## RPTOR, Regulatory-associated protein of mTOR, Homo sapiens [Q8N122] (entries 1 to 276 of 552)

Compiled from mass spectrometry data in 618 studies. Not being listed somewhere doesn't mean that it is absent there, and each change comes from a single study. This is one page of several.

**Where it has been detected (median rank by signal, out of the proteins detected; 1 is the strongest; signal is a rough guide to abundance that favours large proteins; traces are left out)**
• cardiac organoids | no. 340 of 6600 (1 study)
• cultured breast cell line | no. 500 of 6900 (1 study)
• SK-BR-3 cells | no. 680 of 5600 (1 study)
• D283 Med cells | no. 1000 of 9600 (1 study)
• MDA-MB-231-LM2 cells | no. 1000 of 5600 (1 study)
• LM2 cells | no. 1200 of 7400 (1 study)
• iPSC-derived neural cells | no. 1300 of 8300 (1 study)
• bronchial epithelial cells | no. 930 of 3700 (1 study)
• LGG275 astrocytoma cells | no. 1200 of 5300 (1 study)
• iPSC-derived dopaminergic neurons | no. 1600 of 8800 (1 study)
• EBC-1 cells | no. 1500 of 7100 (1 study)
• prefrontal cortex | no. 1600 of 8500 (1 study)
• epithelium overlying fibroblastic foci | no. 920 of 2500 (1 study)
• CA1 region of hippocampus | no. 1300 of 5300 (1 study)
• K029A cells | no. 1500 of 6600 (1 study)
• glioma stem cells | no. 1800 of 8500 (2 studies, 1400 to 2100)
• CHP-212 cells | no. 840 of 1900 (1 study)
• OCI-Ly1 cells | no. 1700 of 7900 (1 study)
• mammary xenograft tumor (Homo sapiens with Mus musculus) | no. 1800 of 8100 (1 study)
• LS1034 cells | no. 1700 of 7900 (1 study)
• A-498 cells | no. 1700 of 7400 (1 study)
• blood | no. 1200 of 3400 (1 study)
• iPSC-derived retinal pigment epithelium | no. 1900 of 7600 (1 study)
• urothelial cells (Homo sapiens with BK polyomavirus) | no. 1900 of 7500 (1 study)
• urothelial cells | no. 2000 of 7500 (1 study)
• JJN-3 cells | no. 2100 of 8400 (1 study)
• pleura | no. 1700 of 5500 (1 study)
• LS180 cells | no. 2500 of 11000 (1 study)
• naive pluripotent stem cells | no. 1600 of 4300 (1 study)
• TEX cells | no. 2000 of 6800 (1 study)
• perirhinal cortex | no. 1700 of 4900 (1 study)
• NALM-6 cells | no. 2200 of 8100 (1 study)
• KM12L4a cells | no. 1900 of 5600 (1 study)
• NCI-H929 cells | no. 2300 of 8500 (1 study)
• entorhinal cortex | no. 1800 of 4800 (1 study)
• MAST109 cells | no. 2500 of 8700 (1 study)
• THP-1 macrophages (Homo sapiens with Vaccinia virus) | no. 2300 of 7200 (1 study)
• skeletal muscle | no. 1900 of 4900 (2 studies, 610 to 3200)
• breast tumor | no. 1800 of 4400 (2 studies, 820 to 2900)
• kidney tubular epithelial cells | no. 2700 of 9200 (1 study)
• brain | no. 2000 of 5100 (3 studies, 1900 to 2700)
• A673 cells | no. 2200 of 5900 (2 studies)
• MRC-5 cells | no. 2200 of 5900 (1 study)
• MRC-5 cells (Homo sapiens with Simian adenovirus Y25 with Severe acute respiratory syndrome coronavirus 2) | no. 2200 of 5900 (1 study)
• PSN1 cells | no. 2700 of 8900 (1 study)
• white matter | no. 2100 of 5200 (2 studies, 1900 to 2300)
• medulloblastoma tumor | no. 2700 of 8300 (1 study)
• H460 cells | no. 2400 of 6500 (1 study)
• platelets | no. 1800 of 3800 (2 studies, 990 to 2700)
• prostate cancer cells | no. 2900 of 9600 (1 study)
• LPS141 cells | no. 2400 of 6600 (1 study)
• iPSC-derived neuronal cells | no. 2600 of 7600 (1 study)
• Hep3B2.1-7 cells | no. 2400 of 6600 (1 study)
• NCI-H1568 cells | no. 2600 of 7200 (1 study)
• fibroblasts (Homo sapiens with human cytomegalovirus) | no. 2500 of 6600 (1 study)
• HFFF-TERT fibroblasts (Homo sapiens with Human betaherpesvirus 5) | no. 2600 of 7000 (2 studies, 2500 to 2600)
• NB1 cells | no. 2800 of 8300 (2 studies, 2200 to 3400)
• SUM159PT cells | no. 2500 of 6400 (3 studies, 1200 to 4000)
• MM6 cells | no. 2400 of 5900 (1 study)
• differentiated neural progenitor cells | no. 2400 of 5900 (1 study)
• MEL202 R625G-DEG cells | no. 2800 of 7900 (1 study)
• low-grade serous ovarian cancer cells | no. 1800 of 3400 (1 study)
• iPSC-derived podocytes | no. 1800 of 3400 (1 study)
• MEG-01 cells | no. 2700 of 7300 (2 studies, 2600 to 2800)
• BT-20 cells | no. 2900 of 8100 (1 study)
• skin fibroblasts | no. 2300 of 5000 (4 studies, 1400 to 2600)
• iPSC-derived microglia | no. 2600 of 6700 (2 studies, 2300 to 3000)
• SW1990 cells | no. 2700 of 7000 (1 study)
• liver sinusoidal endothelial cells | no. 2700 of 6800 (1 study)
• Mast97 cells | no. 3000 of 8700 (1 study)
• lentoid bodies | no. 3000 of 8700 (1 study)
• 1321N1 cells | no. 3400 of 11000 (1 study)
• SK-MEL-28 cells | no. 3400 of 11000 (1 study)
• KCNR cells | no. 3000 of 8700 (1 study)
• medulloblastoma | no. 2800 of 7700 (2 studies, 2600 to 3100)
• Mono-Mac-6 cells | no. 2500 of 6000 (1 study)
• GSC456 glioblastoma stem cells | no. 2700 of 7000 (1 study)
• fibroblasts (Homo sapiens with Murine respirovirus) | no. 2800 of 7300 (1 study)
• SaOS-2 cells | no. 2400 of 5400 (2 studies, 2100 to 2800)
• MKL-1 cells (Homo sapiens with Merkel cell polyomavirus) | no. 2100 of 3900 (1 study)
• hepatic stellate cells | no. 2600 of 6400 (1 study)
• Burkitt lymphoma tumor | no. 2300 of 4900 (1 study)
• iPSC-derived cortical neurons | no. 2500 of 5500 (2 studies, 1700 to 3200)
• metastatic pancreatic ductal adenocarcinoma tumor | no. 2800 of 7000 (1 study)
• foreskin fibroblasts | no. 2800 of 7200 (1 study)
• A549 cells (Homo sapiens with Influenza B virus) | no. 2400 of 5300 (1 study)
• brain microvascular endothelial cells | no. 2700 of 6500 (2 studies, 1800 to 3600)
• liver | no. 2700 of 6600 (2 studies, 2300 to 3200)
• Ewing sarcoma cells | no. 2900 of 7300 (1 study)
• K562 cells | no. 2700 of 6500 (18 studies, middle half 2300 to 3300)
• MIA PaCa-2 cells | no. 2700 of 6500 (6 studies, 2100 to 4100)
• BT-549 cells | no. 2900 of 7200 (2 studies, 2600 to 3200)
• TIG-3 cells | no. 2800 of 6700 (1 study)
• bone marrow mesenchymal stem cells | no. 2900 of 7100 (1 study)
• colorectal cancer organoids | no. 2700 of 6200 (1 study)
• Kasumi-1 cells | no. 2300 of 4500 (3 studies, 1300 to 2700)
• HCT116 cells | no. 2700 of 6300 (21 studies, middle half 2400 to 3200)
• osteosarcoma cells | no. 2900 of 7100 (1 study)
• umbilical vein endothelial cells | no. 2600 of 5900 (3 studies, 1100 to 3400)
• UPMD2 cells | no. 2000 of 3200 (1 study)
• cerebral cortex | no. 2600 of 5500 (4 studies, 2400 to 2700)
• dentate gyrus | no. 2400 of 4900 (1 study)
• lymphoma cell lines | no. 3300 of 9100 (1 study)
• HPAC cells | no. 2700 of 6100 (1 study)
• SNU-C5 cells (Homo sapiens with Escherichia coli) | no. 3400 of 9100 (1 study)
• HL-60 cells | no. 2600 of 5500 (4 studies, 2000 to 2900)
• ovarian clear cell carcinoma cells | no. 2800 of 6100 (1 study)
• pancreatic cancer cells | no. 3000 of 7000 (2 studies, 1600 to 4300)
• THP-1 cells | no. 2700 of 6000 (11 studies, middle half 2100 to 3400)
• HMy2.C1R cells | no. 3100 of 7700 (1 study)
• SCC13 cells | no. 2300 of 4400 (1 study)
• Flp-In T-REx 293 cells | no. 3200 of 8300 (1 study)
• HD-MB03 cells | no. 2300 of 4300 (2 studies, 2100 to 2600)
• A549 cells (Homo sapiens with Simian adenovirus Y25 with Severe acute respiratory syndrome coronavirus 2) | no. 2900 of 6400 (1 study)
• renal proximal tubular epithelial cells | no. 3100 of 7500 (1 study)
• giant cell tumor of bone cells | no. 3000 of 7000 (1 study)
• MCF7 and T47D cells | no. 3100 of 7400 (1 study)
• SW1463 cells | no. 3300 of 8600 (1 study)
• induced neurons | no. 3100 of 7600 (3 studies, 2900 to 3300)
• MDA-MB-468 cells | no. 3000 of 6700 (3 studies, 1000 to 3600)
• temporal cortex | no. 2500 of 4800 (2 studies, 2300 to 2700)
• fibroblasts | no. 3000 of 6800 (5 studies, 1100 to 5100)
• osteoblasts | no. 3000 of 7100 (1 study)
• Panc 10.05 cells | no. 2700 of 5500 (1 study)
• retinal pigment epithelium | no. 3100 of 7100 (1 study)
• NCI-H660 cells | no. 3500 of 9500 (1 study)
• kidney tubulointerstitium | no. 3000 of 6800 (1 study)
• Merkel cell carcinoma xenograft tumor (Homo sapiens with Mus musculus) | no. 3800 of 11000 (1 study)
• differentiated neurons | no. 2100 of 3200 (1 study)
• OVSAHO cells | no. 2600 of 5000 (1 study)
• embryoid bodies | no. 3100 of 7200 (1 study)
• NCI-H2030 cells | no. 2800 of 5600 (2 studies, 2300 to 3200)
• KBM-7 cells | no. 3200 of 7500 (1 study)
• synovial membrane | no. 3100 of 7000 (1 study)
• iPSC-derived neurons | no. 3100 of 6900 (5 studies, 2800 to 4500)
• HEK293T cells | no. 3100 of 7000 (22 studies, middle half 2200 to 3900)
• SNU-C5 cells | no. 3300 of 8000 (1 study)
• dermal microvascular endothelial cells | no. 3000 of 6700 (2 studies, 2900 to 3200)
• cultured cancer cells | no. 3400 of 8300 (1 study)
• MFM223 and MDA-MB-231 cells | no. 3100 of 6900 (1 study)
• colon cancer cells | no. 2900 of 6100 (1 study)
• ARPE-19 cells | no. 3400 of 8300 (1 study)
• adrenal gland | no. 3100 of 6900 (2 studies, 2800 to 3500)
• UPMM3 cells | no. 2100 of 3200 (1 study)
• left ventricle | no. 2800 of 5600 (4 studies, 2300 to 3200)
• SK-OV-3 cells | no. 2300 of 3900 (2 studies, 1700 to 3000)
• A549-hACE2 cells (Homo sapiens with Severe acute respiratory syndrome coronavirus 2) | no. 3100 of 6700 (1 study)
• tumor | no. 3000 of 6200 (1 study)
• cerebral organoids | no. 3300 of 7500 (3 studies, 3100 to 4000)
• renal proximal tubular epithelial cells (Homo sapiens with BK polyomavirus) | no. 3300 of 7500 (1 study)
• HFFF2 cells (Homo sapiens with Human betaherpesvirus 5) | no. 3100 of 6800 (1 study)
• SH-SY5Y cells | no. 3300 of 7500 (11 studies, middle half 3100 to 3700)
• hippocampus | no. 2500 of 4200 (3 studies, 1700 to 2500)
• mesangial cells | no. 3100 of 6800 (1 study)
• RC-K8 cells | no. 3400 of 7800 (1 study)
• JSQ-3 cells | no. 2200 of 3300 (1 study)
• HT-1080 cells | no. 3500 of 8500 (2 studies, 2800 to 4300)
• AML blasts | no. 2900 of 5800 (2 studies, 2500 to 3300)
• HFFF2 cells | no. 3100 of 6700 (1 study)
• THP-1 macrophages | no. 2800 of 5500 (5 studies, 2300 to 3800)
• VCaP cells | no. 3200 of 7100 (1 study)
• T24 cells | no. 3400 of 7700 (2 studies, 3300 to 3500)
• iPSC-derived macrophages | no. 3300 of 7200 (2 studies, 2900 to 3600)
• A549-hACE2 cells | no. 3100 of 6700 (1 study)
• U2OS cells | no. 3300 of 7400 (9 studies, middle half 3100 to 3800)
• ML-2 cells | no. 2900 of 5800 (1 study)
• OPM-2 cells | no. 3500 of 8100 (1 study)
• urinary bladder | no. 2600 of 4600 (1 study)
• hippocampal graft (Homo sapiens with Mus musculus) | no. 3400 of 7600 (1 study)
• LP-1 cells | no. 3500 of 8100 (1 study)
• glioblastoma cells | no. 3300 of 7200 (3 studies, 3100 to 3500)
• MV4-11 cells | no. 3200 of 6700 (5 studies, 2200 to 3700)
• SNU-423 cells | no. 3100 of 6600 (1 study)
• pancreatic neuroendocrine neoplasm | no. 3200 of 7000 (1 study)
• heart left ventricle | no. 3200 of 6800 (2 studies, 2800 to 3600)
• UT-7 cells | no. 3000 of 5900 (1 study)
• mesenchymal stem cells | no. 3200 of 6900 (2 studies, 3200 to 3300)
• HepG2 cells | no. 3300 of 7000 (16 studies, middle half 2600 to 3500)
• LNCaP AI cells | no. 3200 of 6700 (1 study)
• lung | no. 3900 of 9800 (2 studies, 2200 to 5500)
• Jurkat cells | no. 3300 of 7100 (10 studies, middle half 2200 to 3800)
• CD34+ hematopoietic stem/progenitor cells | no. 3300 of 7000 (1 study)
• OCI-AML3 cells | no. 2800 of 5200 (2 studies, 2300 to 3400)
• HEK293A cells | no. 2600 of 4400 (1 study)
• HFFF-TERT fibroblasts | no. 3300 of 6900 (2 studies, 2700 to 3800)
• HT-29 cells | no. 3600 of 8300 (4 studies, 3400 to 4400)
• HLE-B3 cells | no. 2700 of 4600 (1 study)
• A549 cells (Homo sapiens with Influenza A virus) | no. 3700 of 8600 (3 studies, 2500 to 4700)
• HaCaT cells | no. 3600 of 8400 (3 studies, 3100 to 3800)
• OCI-AML2 cells | no. 2900 of 5200 (2 studies, 2200 to 3500)
• BE(2)-C cells | no. 3400 of 7400 (1 study)
• RCC4 cells | no. 3200 of 6300 (1 study)
• Purkinje cells | no. 2300 of 3400 (1 study)
• substantia nigra | no. 2800 of 5000 (2 studies, 2400 to 3300)
• TT cells | no. 3600 of 8100 (1 study)
• SIG-M5 cells | no. 3000 of 5800 (1 study)
• MM.1S cells | no. 3300 of 6800 (5 studies, 2200 to 4500)
• telencephalic organoids | no. 3100 of 5900 (1 study)
• H4 cells | no. 2900 of 5100 (1 study)
• Caco-2 cells | no. 3100 of 6000 (2 studies)
• HAP1 cells | no. 3400 of 7100 (9 studies, middle half 3100 to 4300)
• ME-1 cells | no. 3100 of 5800 (1 study)
• synovial fibroblasts | no. 3100 of 6000 (1 study)
• CaOV3 cells | no. 2900 of 5000 (1 study)
• H1299 cells | no. 3500 of 7500 (2 studies, 3200 to 3800)
• bone marrow stromal stem cells | no. 2500 of 3700 (1 study)
• QBI-293 cells | no. 3400 of 7000 (1 study)
• U-87 MG cells | no. 3600 of 7900 (2 studies, 2900 to 4400)
• cortical organoids | no. 2900 of 4900 (3 studies, 2500 to 2900)
• melanoma | no. 3500 of 7400 (2 studies, 2400 to 4600)
• BT-474 cells | no. 3200 of 6100 (3 studies, 1300 to 4000)
• EOL-1 cells | no. 3100 of 5900 (1 study)
• A2780 cells | no. 3500 of 7300 (3 studies, 3400 to 3700)
• T47D cells | no. 3100 of 5700 (4 studies, 920 to 3500)
• N/TERT-1 keratinocytes | no. 3400 of 6900 (1 study)
• EA.hy926 cells | no. 3600 of 7900 (2 studies, 2800 to 4400)
• peripheral blood AML blasts | no. 3100 of 5500 (1 study)
• T-ALL cells | no. 3600 of 7500 (1 study)
• placenta barrier model | no. 3400 of 7000 (1 study)
• articular chondrocytes | no. 3500 of 7200 (1 study)
• ovarian tumor | no. 3700 of 8100 (2 studies, 3600 to 3900)
• MDA-MB-231 cells | no. 3300 of 6400 (14 studies, middle half 2600 to 3600)
• HFFF-TERT fibroblasts (Homo sapiens with Vaccinia virus) | no. 3400 of 6900 (2 studies, 2900 to 4000)
• SK-N-BE(2) cells | no. 3400 of 6800 (2 studies, 3300 to 3500)
• valve interstitial cells | no. 3600 of 7600 (1 study)
• HaCaT cells (Homo sapiens with Human alphaherpesvirus 1) | no. 3100 of 5800 (1 study)
• temporal lobe | no. 2500 of 3800 (1 study)
• HEK293 cells | no. 3500 of 7100 (29 studies, middle half 2700 to 4300)
• AML cells | no. 3200 of 5800 (4 studies, 810 to 4100)
• iPSC-derived cardiomyocytes | no. 3800 of 8500 (2 studies, 3600 to 4100)
• SET-2 cells | no. 3200 of 5900 (1 study)
• SW620 cells | no. 3400 of 6800 (3 studies, 3200 to 3700)
• JeKo-1 cells | no. 3100 of 5500 (1 study)
• KG-1 cells | no. 3200 of 6000 (1 study)
• Ramos cells | no. 3400 of 6700 (2 studies, 2800 to 4000)
• bone marrow plasma cells | no. 3200 of 5900 (1 study)
• sperm | no. 3400 of 6800 (2 studies, 2900 to 4000)
• organotypic epidermis | no. 3400 of 6700 (1 study)
• HEL92.1.7 cells | no. 3200 of 5800 (1 study)
• iPSC-derived endothelial cells | no. 3500 of 6700 (1 study)
• cardiac endothelial cells | no. 3900 of 8400 (1 study)
• PL-21 cells | no. 3200 of 5700 (1 study)
• KM12 cells | no. 3500 of 6700 (1 study)
• HMC3 cells | no. 3800 of 8200 (1 study)
• exocrine pancreas parenchyma | no. 3200 of 5900 (1 study)
• MOLM-13 cells | no. 3000 of 4800 (4 studies, 1500 to 3400)
• right atrium | no. 3100 of 5200 (2 studies, 2700 to 3500)
• gingival fibroblasts (Homo sapiens with Human alphaherpesvirus 1) | no. 3100 of 5200 (1 study)
• lung endothelial cells | no. 3900 of 8500 (1 study)
• MCF10A cells | no. 3600 of 7200 (5 studies, 1100 to 4000)
• COR-L24 cells | no. 4000 of 8500 (1 study)
• T2 cells | no. 3000 of 4700 (1 study)
• colorectal tumor | no. 3900 of 8000 (2 studies)
• KG-1a cells | no. 3300 of 6000 (1 study)
• A549 cells | no. 3600 of 7100 (18 studies, middle half 3000 to 4100)
• PLB-985 cells | no. 3300 of 5900 (1 study)
• cancer cell lines | no. 3600 of 6900 (2 studies, 3100 to 4100)
• HEL cells | no. 3200 of 5500 (1 study)
• blood outgrowth endothelial cells | no. 4000 of 8300 (1 study)
• aortic endothelial cells | no. 4100 of 8600 (1 study)
• kidney endothelial cells | no. 4100 of 8500 (1 study)
• pancreatic stroma | no. 3200 of 5300 (1 study)
• U251 cells | no. 3600 of 6600 (2 studies, 3100 to 4100)
• brainstem | no. 2800 of 4000 (1 study)
• Panc-1 cells | no. 3600 of 6600 (5 studies, 2400 to 4100)
• CD4+ T cells | no. 3900 of 7700 (2 studies, 3800 to 3900)
• temporal artery | no. 2900 of 4200 (1 study)
• peripheral blood leukemia cells | no. 3300 of 5600 (3 studies, 3200 to 3600)
• T-REx-293 cells | no. 4200 of 8900 (1 study)
• coronary artery smooth muscle cells | no. 2800 of 4000 (1 study)
• brain organoids (Homo sapiens with Oropouche virus) | no. 3200 of 5200 (1 study)
• neural stem cells | no. 4100 of 8400 (2 studies, 3600 to 4600)
• HFFF-TERT fibroblasts (Homo sapiens with human cytomegalovirus) | no. 3400 of 5800 (1 study)
• hepatocytes | no. 3000 of 4600 (2 studies, 2800 to 3200)
• HUVEC | no. 3900 of 7500 (4 studies, 3300 to 4100)
• OKF6/TERT1 cells | no. 2900 of 4100 (1 study)